# FBXO30 (F-box protein 30), Equus caballus [A0A9L0TE29]

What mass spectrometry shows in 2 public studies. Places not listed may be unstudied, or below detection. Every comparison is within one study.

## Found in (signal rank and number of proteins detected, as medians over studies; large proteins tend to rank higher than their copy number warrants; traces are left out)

  right atrium [no. 950 of 3000 (1 study)]
  left atrium [no. 1100 of 3100 (1 study)]
  left ventricle [no. 1100 of 2700 (1 study)]
  articular cartilage [no. 1600 of 3000 (1 study)]